Title: At1g68300 (thale cress) hypothetical protein in Arabidopsis thaliana

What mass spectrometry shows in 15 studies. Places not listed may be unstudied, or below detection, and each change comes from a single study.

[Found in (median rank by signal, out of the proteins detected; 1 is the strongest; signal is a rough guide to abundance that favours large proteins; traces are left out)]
* leaf  no. 1800 of 3700 (1 study)
* cell suspension culture  no. 2200 of 4800 (1 study)
* whole plant  no. 3300 of 7700 (2 studies, 3000 to 3600)
* root  no. 3400 of 7100 (4 studies, 2500 to 4300)
* leaf epidermis (Arabidopsis thaliana with Fusarium graminearum)  no. 2400 of 3600 (1 study)
* seedling  no. 3600 of 6300 (3 studies, 2400 to 3800)

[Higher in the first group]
* pNHP1 line vs wild type, in leaves of 28-day-old Arabidopsis thaliana plants: 14-fold (n=3)
* pNHP2 line vs wild type, in leaves of 28-day-old Arabidopsis thaliana plants: 14-fold (n=3)
* 24 h white light vs 0 h (etiolated), in whole seedlings of Arabidopsis thaliana Col-0 grown 3 days in the dark: 2.4-fold (n=3)
* 72 h white light vs 0 h (etiolated), in whole seedlings of Arabidopsis thaliana Col-0 grown 3 days in the dark: 2.6-fold (n=3)
* 96 h white light vs 0 h (etiolated), in whole seedlings of Arabidopsis thaliana Col-0 grown 3 days in the dark: 2.5-fold (n=3)
* nitrogen starvation vs control with nitrogen, in atg5 knockout, in Arabidopsis thaliana plants: 1.6-fold (n=4)
* nitrogen starvation vs control with nitrogen, in atg7 knockout, in Arabidopsis thaliana plants: 1.7-fold (n=4)
* nitrogen starvation vs control with nitrogen, in atg8 nine-gene mutant, in Arabidopsis thaliana plants: 1.6-fold (n=4)

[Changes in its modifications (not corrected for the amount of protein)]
* K89 ubiquitination (K-ε-GG) (AT1G68300): dexamethasone (10 µM, 6 h, VND7 induction) vs mock, in VND7-VP16-GR line, in 10-day-old Arabidopsis thaliana seedlings: 1.5-fold lower (n=4)